Title: TRMT10C tRNA methyltransferase 10 homolog C in Bos taurus [Q2KI45]

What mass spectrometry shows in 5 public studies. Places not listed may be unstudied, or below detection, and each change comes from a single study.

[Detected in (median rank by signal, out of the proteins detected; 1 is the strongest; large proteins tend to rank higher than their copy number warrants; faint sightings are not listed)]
- blastocyst  #1300 of 2200 (2 studies, 1000 to 1500)
- myoblasts  #2100 of 4800 (1 study)
- kidney  #2800 of 5200 (1 study)
- granulosa cells  #2500 of 4100 (1 study)